Homo sapiens Transmembrane protein 209 (TMEM209) (entries 1 to 225 of 451)

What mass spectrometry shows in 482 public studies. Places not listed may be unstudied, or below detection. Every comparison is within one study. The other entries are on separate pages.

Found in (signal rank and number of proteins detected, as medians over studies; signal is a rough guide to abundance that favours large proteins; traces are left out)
• QH cells: no. 750 of 3500 (1 study)
• OE33 cells: no. 780 of 3700 (1 study)
• CD4+ T cells: no. 1300 of 7700 (1 study)
• nasal epithelium ALI culture: no. 1200 of 4300 (1 study)
• sperm: no. 1200 of 4000 (7 studies, 890 to 2000)
• nasal epithelium ALI culture (Homo sapiens with Severe acute respiratory syndrome coronavirus 2): no. 1300 of 4300 (1 study)
• Flp-In T-REx 293 cells: no. 1800 of 8300 (1 study)
• Panc 10.05 cells: no. 1500 of 5500 (1 study)
• VL-17A cells: no. 1600 of 6100 (1 study)
• KMS-34 cells: no. 1500 of 4700 (1 study)
• 1321N1 cells: no. 2400 of 11000 (1 study)
• MDA-MB-435 cells: no. 1100 of 2000 (1 study)
• iPSC-derived cardiomyocytes: no. 2300 of 8600 (2 studies, 1600 to 2900)
• Huh7 cells (Homo sapiens with Severe acute respiratory syndrome coronavirus 2): no. 2200 of 7600 (1 study)
• K029A cells: no. 2000 of 6300 (1 study)
• embryoid bodies: no. 2200 of 7200 (1 study)
• low-grade serous ovarian cancer cells: no. 1600 of 3400 (1 study)
• Huh7 cells (Homo sapiens with MERS coronavirus): no. 2200 of 6900 (1 study)
• RH36 cells: no. 1800 of 4300 (1 study)
• BT-20 cells: no. 2500 of 8100 (1 study)
• bladder cancer cell lines: no. 2000 of 4900 (1 study)
• SEM cells: no. 2600 of 8100 (1 study)
• D283 Med cells: no. 2800 of 9600 (1 study)
• LP-1 cells: no. 2600 of 8100 (1 study)
• medulloblastoma: no. 2700 of 8200 (1 study)
• A-498 cells: no. 2600 of 7400 (1 study)
• Merkel cell carcinoma xenograft tumor (Homo sapiens with Mus musculus): no. 3100 of 11000 (1 study)
• testis: no. 2300 of 5700 (1 study)
• PEO1 cells: no. 2400 of 6300 (1 study)
• medulloblastoma tumor: no. 2700 of 8300 (1 study)
• 293T cells: no. 2700 of 7600 (1 study)
• HGEK-16 gingival keratinocytes (Homo sapiens with Aggregatibacter aphrophilus): no. 1800 of 3300 (1 study)
• 293T cells (Homo sapiens with Severe acute respiratory syndrome coronavirus 2): no. 2700 of 7600 (1 study)
• SNU-C5 cells (Homo sapiens with Escherichia coli): no. 2900 of 9100 (1 study)
• OPM-2 cells: no. 2800 of 8100 (1 study)
• iPSC-derived neural cells: no. 2900 of 8300 (1 study)
• N/TERT-1 keratinocytes: no. 2700 of 6900 (1 study)
• mesangial cells: no. 2700 of 6800 (1 study)
• MD55A3 cells: no. 2800 of 7700 (1 study)
• OCI-Ly1 cells: no. 2900 of 7900 (1 study)
• prostate cancer cells: no. 3000 of 8400 (2 studies, 2500 to 3400)
• SNU-C5 cells: no. 2900 of 8000 (1 study)
• RPMI-8226 cells: no. 2600 of 6200 (2 studies, 1200 to 4000)
• glioblastoma stem cells: no. 1600 of 2500 (1 study)
• NALM-6 cells: no. 3000 of 8100 (1 study)
• induced pluripotent stem cells: no. 2900 of 7500 (12 studies, middle half 2600 to 3300)
• Huh7 cells: no. 2900 of 7500 (8 studies, middle half 2700 to 3500)
• AsPC-1 cells: no. 2700 of 6700 (1 study)
• LS180 cells: no. 3500 of 11000 (1 study)
• K562 cells: no. 2800 of 6900 (16 studies, middle half 2400 to 3400)
• Huh7 cells (Homo sapiens with SARS coronavirus): no. 2700 of 6500 (1 study)
• OV231 cells: no. 2900 of 7200 (1 study)
• naive pluripotent stem cells: no. 2200 of 4300 (1 study)
• proximal tubular epithelial cells: no. 2700 of 6400 (1 study)
• A673 cells: no. 2700 of 6300 (1 study)
• 22Rv1 cells: no. 2700 of 6000 (3 studies, 1900 to 3100)
• acute myeloid leukemia cells: no. 2300 of 4300 (1 study)
• Ewing sarcoma xenograft tumors (Homo sapiens with Mus musculus): no. 2600 of 5600 (1 study)
• T-ALL cells: no. 3000 of 7500 (1 study)
• BT40 cells: no. 2400 of 4600 (1 study)
• CD8+ CAR-T cells: no. 2800 of 6400 (1 study)
• RD cells: no. 3100 of 7700 (2 studies, 2200 to 3900)
• CD4+CCR6+ T cells: no. 2500 of 5000 (1 study)
• regulatory T cells: no. 2000 of 3100 (1 study)
• HSMM-C3 cells: no. 2300 of 4100 (1 study)
• 1BR3-hTERT cells: no. 3100 of 7400 (1 study)
• trophectoderm-like cells: no. 3300 of 8600 (1 study)
• iPSC-derived neuronal cells: no. 3200 of 7600 (1 study)
• HCT116 cells: no. 3000 of 6700 (15 studies, middle half 2400 to 3600)
• neural stem cells: no. 3300 of 8400 (2 studies, 2700 to 4000)
• KBM-7 cells: no. 3200 of 7500 (1 study)
• MIA PaCa-2 cells: no. 2900 of 6400 (6 studies, 1800 to 3400)
• TIG-3 cells: no. 3000 of 6700 (1 study)
• HaCaT cells (Homo sapiens with Human alphaherpesvirus 1): no. 2800 of 5800 (1 study)
• T cells: no. 2400 of 4400 (1 study)
• colorectal cancer organoids: no. 2900 of 6200 (1 study)
• cervical squamous cell carcinoma cells: no. 2900 of 6300 (1 study)
• SK-MEL-28 cells: no. 3900 of 11000 (1 study)
• SH-SY5Y cells: no. 3200 of 7500 (11 studies, middle half 2900 to 4000)
• cultured breast cell line: no. 3100 of 6900 (1 study)
• KM12L4a cells: no. 2800 of 5600 (1 study)
• retinal pigment epithelium: no. 3200 of 7100 (1 study)
• urinary bladder: no. 2600 of 4600 (1 study)
• HepAD38 cells: no. 2500 of 4400 (1 study)
• JJN-3 cells: no. 3500 of 8400 (1 study)
• RC-K8 cells: no. 3400 of 7800 (1 study)
• CD4+ CAR-T cells: no. 2700 of 5100 (1 study)
• KM12 cells: no. 2800 of 5500 (2 studies, 2000 to 3600)
• neuroblastoma cells: no. 2400 of 3800 (1 study)
• HGEK-16 gingival keratinocytes (Homo sapiens with Aggregatibacter aphrophilus with Aggregatibacter actinomycetemcomitans): no. 2200 of 3300 (1 study)
• KYSE-270 cells: no. 3500 of 8300 (1 study)
• embryonic stem cells: no. 3300 of 7200 (5 studies, 2000 to 4100)
• HGEK-16 gingival keratinocytes (Homo sapiens with Aggregatibacter actinomycetemcomitans): no. 2200 of 3300 (1 study)
• CD3+ T cells: no. 2100 of 3100 (1 study)
• fibroblasts (Homo sapiens with Human betaherpesvirus 5): no. 3200 of 6900 (1 study)
• OMM2.3 cells: no. 2200 of 3300 (1 study)
• HL-60 cells: no. 2900 of 5700 (3 studies, 2100 to 3500)
• AML cells: no. 3000 of 5800 (2 studies, 2500 to 3400)
• SW480 and SW620 cells: no. 2400 of 3700 (1 study)
• neural progenitor cells: no. 3300 of 7300 (3 studies, 2900 to 4100)
• HAP1 cells: no. 3300 of 7100 (8 studies, middle half 2800 to 3700)
• pancreatic neuroendocrine neoplasm: no. 3300 of 7000 (1 study)
• LM3 cells: no. 2900 of 5300 (1 study)
• KM12SM cells: no. 3200 of 6700 (1 study)
• gastric cancer cell lines: no. 3400 of 7500 (1 study)
• NCI-H1568 cells: no. 3400 of 7200 (1 study)
• HFFF-TERT fibroblasts (Homo sapiens with Human betaherpesvirus 5): no. 3300 of 7000 (2 studies, 2700 to 4000)
• HEK293T cells: no. 3300 of 7000 (19 studies, middle half 3100 to 3900)
• monocytes: no. 2500 of 3900 (1 study)
• glioma stem cells: no. 3300 of 7000 (3 studies, 2400 to 3900)
• A549 cells (Homo sapiens with Simian adenovirus Y25 with Severe acute respiratory syndrome coronavirus 2): no. 3200 of 6400 (1 study)
• HFFF-TERT fibroblasts (Homo sapiens with human cytomegalovirus): no. 3400 of 7300 (1 study)
• SW480 cells: no. 3400 of 7400 (6 studies, 2800 to 4100)
• neurons: no. 3000 of 5800 (1 study)
• intestinal organoid monolayers (Homo sapiens with microbial community): no. 3200 of 6300 (1 study)
• granulosa cells: no. 2700 of 4600 (1 study)
• midbrain organoids: no. 3200 of 6300 (1 study)
• HEK293T cells (Homo sapiens with Severe acute respiratory syndrome coronavirus 2): no. 2900 of 5200 (1 study)
• induced hepatocytes: no. 3100 of 5900 (1 study)
• SU.86.86 cells: no. 3600 of 7900 (1 study)
• skin: no. 2900 of 5200 (1 study)
• bone marrow plasma cells: no. 2800 of 4900 (2 studies, 1800 to 3900)
• RKO cells: no. 3400 of 7100 (4 studies, 2300 to 4800)
• prostate cancer organoids: no. 3400 of 7100 (1 study)
• induced neurons: no. 3500 of 7600 (3 studies, 3500 to 4800)
• SW1463 cells: no. 3800 of 8600 (1 study)
• PC-3 cells: no. 3500 of 7200 (4 studies, 3200 to 5600)
• SK-BR-3 cells: no. 3100 of 5700 (2 studies, 2900 to 3300)
• SUM159PT cells: no. 3300 of 6400 (2 studies, 2800 to 3700)
• T24 cells: no. 3600 of 7700 (2 studies, 3200 to 4000)
• cancer cell lines: no. 3400 of 6900 (2 studies, 3300 to 3500)
• A549 cells (Homo sapiens with Human adenovirus C serotype 5): no. 3100 of 5600 (1 study)
• cortical organoids: no. 3000 of 5400 (2 studies, 2300 to 3800)
• NBL-S cells: no. 2600 of 3900 (1 study)
• TEX cells: no. 3400 of 6800 (1 study)
• LS174T cells: no. 3200 of 6000 (1 study)
• GP2d cells: no. 3300 of 6200 (1 study)
• DAOY cells: no. 3500 of 7000 (1 study)
• SiHa cells (Homo sapiens with Human papillomavirus type 16): no. 2600 of 3900 (1 study)
• LS1034 cells: no. 3700 of 7900 (1 study)
• foreskin fibroblasts: no. 3500 of 7200 (1 study)
• NCI-H929 cells: no. 3800 of 8500 (1 study)
• HEK293 cells: no. 3500 of 7100 (28 studies, middle half 3000 to 4100)
• valve interstitial cells: no. 3600 of 7600 (1 study)
• colon organoids: no. 3600 of 7500 (1 study)
• A1847 cells: no. 2800 of 4400 (1 study)
• ARPE-19 cells: no. 3800 of 8300 (1 study)
• HepG2 cells: no. 3700 of 7700 (13 studies, middle half 3200 to 4000)
• OVCAR-3 cells: no. 3900 of 8700 (2 studies, 3000 to 4900)
• double-positive cells: no. 3200 of 5800 (1 study)
• HK-2 cells (Homo sapiens with Severe acute respiratory syndrome coronavirus 2): no. 2800 of 4300 (1 study)
• Ramos cells: no. 3100 of 5400 (2 studies, 2800 to 3400)
• peripheral blood mononuclear cells: no. 3200 of 5500 (2 studies, 2800 to 3600)
• SW620 cells: no. 3500 of 6800 (3 studies, 3300 to 3900)
• A549 cells (Homo sapiens with Influenza A virus): no. 4000 of 8800 (2 studies, 3600 to 4400)
• Jurkat cells: no. 3600 of 7000 (8 studies, middle half 3300 to 4000)
• peripheral blood leukemia cells: no. 3200 of 5600 (2 studies, 3200 to 3300)
• NCI-H292 cells: no. 3300 of 6000 (1 study)
• iPSC-derived neurons: no. 3900 of 8100 (3 studies, 2900 to 5500)
• H460 cells: no. 3500 of 6500 (1 study)
• BE(2)-C cells: no. 3800 of 7400 (1 study)
• UM-UC-3 cells: no. 3100 of 5200 (1 study)
• A549 cells: no. 3800 of 7400 (15 studies, middle half 3300 to 4300)
• T47D cells: no. 3500 of 6200 (2 studies, 3300 to 3600)
• T-REx-293 cells: no. 3700 of 7100 (2 studies, 3200 to 4200)
• H441 cells: no. 3800 of 7600 (3 studies, 1800 to 3900)
• MDA-MB-468 cells: no. 3600 of 6700 (3 studies, 3300 to 4000)
• pancreas: no. 3200 of 5400 (2 studies, 2900 to 3500)
• cerebral organoids: no. 3600 of 6800 (5 studies, 2900 to 4100)
• OVCAR-8 cells: no. 3500 of 6300 (2 studies, 3200 to 3800)
• DLD-1 cells: no. 3600 of 6800 (4 studies, 1600 to 4800)
• HPAF-II cells: no. 3100 of 4900 (1 study)
• tumor: no. 3500 of 6200 (1 study)
• HT-1080 cells: no. 4100 of 8500 (2 studies, 3400 to 4800)
• TT cells: no. 4000 of 8100 (1 study)
• cancer-associated fibroblasts: no. 3700 of 6700 (2 studies, 3600 to 3800)
• fibroblasts: no. 3800 of 7300 (3 studies, 3000 to 4200)
• giant cell tumor of bone cells: no. 3800 of 7000 (1 study)
• glioblastoma cells: no. 3800 of 7200 (3 studies, 3500 to 6700)
• WM239A cells: no. 3800 of 7200 (1 study)
• OCI-AML2 cells: no. 3000 of 4400 (2 studies, 1800 to 4200)
• pancreatic cancer cells: no. 3500 of 5900 (2 studies, 2200 to 4700)
• MDA-MB-231 cells: no. 3700 of 6500 (12 studies, middle half 3200 to 4000)
• MM.1S cells: no. 3600 of 6500 (2 studies, 3000 to 4200)
• QBI-293 cells: no. 3800 of 7000 (1 study)
• Capan-2 cells: no. 3200 of 4900 (1 study)
• telencephalic organoids: no. 3500 of 5900 (1 study)
• DKFZ-BT66 cells: no. 3400 of 5700 (1 study)
• THP-1 macrophages: no. 3600 of 6300 (2 studies, 3400 to 3900)
• MCF7 cells: no. 4000 of 7800 (9 studies, middle half 3600 to 4600)
• memory T cells: no. 3400 of 5500 (1 study)
• osteosarcoma cells: no. 3800 of 7100 (1 study)
• MEG-01 cells: no. 3900 of 7300 (2 studies, 3100 to 4700)
• organotypic epidermis: no. 3800 of 6700 (1 study)
• Caco-2 cells: no. 4000 of 7400 (1 study)
• stem cell-derived cerebral organoids: no. 3400 of 5600 (1 study)
• AML blasts: no. 3500 of 5800 (2 studies, 3100 to 3900)
• CD34+ hematopoietic stem/progenitor cells: no. 3900 of 7000 (1 study)
• urothelial cells: no. 4000 of 7500 (1 study)
• lymphoma cell lines: no. 4400 of 9100 (1 study)
• NCI-H1975 cells: no. 4100 of 7900 (1 study)
• VCaP cells: no. 3700 of 6300 (2 studies, 3500 to 3800)
• bone marrow mesenchymal stromal cells: no. 3600 of 5800 (1 study)
• ovarian clear cell carcinoma cells: no. 3600 of 6100 (1 study)
• peripheral blood AML blasts: no. 3500 of 5500 (1 study)
• MDA-MB-231-LM2 cells: no. 3500 of 5600 (1 study)
• DKFZ-BT40 cells: no. 3500 of 5600 (1 study)
• skin tumor: no. 3800 of 6500 (1 study)
• SK-MEL-239 cells: no. 3200 of 4700 (1 study)
• A549-ACE2 cells (Homo sapiens with Severe acute respiratory syndrome coronavirus 2): no. 3600 of 5700 (2 studies, 3200 to 3900)
• urothelial cells (Homo sapiens with BK polyomavirus): no. 4100 of 7500 (1 study)
• tumor pericytes: no. 3500 of 5600 (1 study)
• MV4-11 cells: no. 4000 of 7000 (4 studies, 3500 to 4300)
• A549 cells (Homo sapiens with Influenza B virus): no. 3500 of 5300 (1 study)
• fibroblasts (Homo sapiens with Murine respirovirus): no. 4000 of 7300 (1 study)
• A549-ACE2 cells: no. 3600 of 5700 (2 studies, 3300 to 3900)
• Caco-2 cells (Homo sapiens with Severe acute respiratory syndrome coronavirus 2): no. 4100 of 7400 (1 study)
• mesenchymal stem cells: no. 4000 of 7200 (2 studies, 3600 to 4500)
• BT-549 cells: no. 4100 of 7200 (2 studies, 3900 to 4200)
• MCF10A cells: no. 3900 of 6800 (4 studies, 3700 to 4400)
• bone marrow mesenchymal stem cells: no. 4000 of 7100 (1 study)
• THP-1 macrophages (Homo sapiens with Vaccinia virus): no. 4100 of 7200 (1 study)
• MOLM-13 cells: no. 4200 of 7600 (2 studies, 3800 to 4500)
• SK-N-BE(2)-C cells: no. 3300 of 4700 (1 study)
• MOLT-4 cells: no. 3600 of 5600 (2 studies, 3200 to 3900)